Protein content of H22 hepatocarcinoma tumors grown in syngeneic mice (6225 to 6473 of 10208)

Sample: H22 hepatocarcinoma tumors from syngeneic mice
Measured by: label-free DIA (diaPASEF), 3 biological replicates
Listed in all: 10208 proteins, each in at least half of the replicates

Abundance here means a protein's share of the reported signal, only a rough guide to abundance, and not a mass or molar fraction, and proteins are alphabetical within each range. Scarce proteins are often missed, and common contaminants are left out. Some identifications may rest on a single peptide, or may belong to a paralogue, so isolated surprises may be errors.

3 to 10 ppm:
Abca1
Abca4
Abhd17b
Acap1
Adck5
Agap3
Ak4
Alas1
Alcam
Aldh1a1
Ank3
Ap4e1
Ap5s1
Arfgef3
Arhgap15
Arhgef18
Arl5a
Atf2
Atg9a
Atxn1
Bbx
Bin3
Brd1
Brpf3
Cblb
Ccdc102a
Ccdc88c
Ccnb2
Ccpg1
Cd300ld3
Cd40
Cdc42ep4
Cdca2
Cdk17
Cep170b
Cep43
Cfap298
Chpt1
Clasrp
Clec11a
Clec2d
Clec4a
Cmtm6
Cnn1
Cnot4
Col6a6
Ctnnal1
Cul7
Cyp4v2
Cyria
Cyth3
Daxx
Dhrs11
Dhrs3
Dmac1
Dph6
Drosha
Ear1
Eef1akmt4-Ece2
Emsy
Entpd6
Epb41l5
F2rl1
Fads1
Fam120c
Fam83d
Fam83f
Fanca
Fancb
Fancl
Fars2
Fbxl15
Fbxo3
Fbxo45
Fbxw8
Fig4
Flt1
Foxred1
Fsaf1
Fuca1
Fzd2
Galnt4
Gemin8
Gid4
Gon7
Gp1ba
Gpatch1
Gprc5b
Gtf2h5
Gtpbp3
Gzmg
H2-Q7
Hexim2
Hps3
Hps5
Hspa12b
Ift43
Igsf6
Irf9
Islr
Ivns1abp
Kctd1
Kdm1b
Kif1b
Klhl41
Leng1
Leng8
Lig4
Lkaaear1
Loxl4
Maob
Masp1
Mbd1
Mcub
Mdm2
Mettl5
Mfsd8
Mib1
Mical2
Mlycd
Mmp25
Mon1b
Mppe1
Msh3
Msrb3
Mst1
Msx1
Myoz1
Naa40
Natd1
Ncoa2
Ndufv3
Net1
Neto1
Nfrkb
Nprl3
Nrbf2
Nrp1
Nsmce1
Nudt14
Nudt8
Obi1
Oplah
Pard3
Pard6g
Pde5a
Pex19
Pex26
Phc3
Pirb
Plcd1
Pld1
Pomgnt1
Pou2f1
Ppcdc
Pphln1
Ppp1r37
Prkar2b
Prmt6
Prr11
Pusl1
Pwwp3a
Rab3ip
Rad51
Rad51c
Rb1
Rbfa
Rbm15b
Rchy1
Retnlg
Rmnd1
Rnaseh2c
Rnft1
Rpf1
Rsbn1
Sacs
Sarg
Scrn3
Sdc1
Selenok
Selenoo
Sema4b
Sfswap
Sgms1
Sipa1l1
Sirt1
Sirt5
Six4
Slain2
Slc35a3
Slc39a13
Slc4a10
Slc6a8
Slpi
Smarcd3
Snx13
Spp2
St3gal2
Steap2
Stk11
Stk25
Strbp
Stx2
Stxbp6
Supt7l
Sypl2
Taf8
Tbc1d24
Tbx4
Tceanc
Tead1
Terf2ip
Tesk1
Tex19.2
Tmem143
Tmem237
Tmem50a
Tmem69
Tnrc6b
Tns3
Tomm40l
Trappc10
Treml1
Trim14
Trim27
Trmu
Trps1
Tsc2
Ttc33
Ttc7a
Tulp3
Txlng
Unc13d
Upp2
Usp45
Vamp5
Vsnl1/Hpcal4
Wdr37
Wdr62
Wrn
Wwp2
Yipf1
Zdhhc17
Zfand1
Zfp36l2
Zfyve16
Zmynd11
Znf239
Znf692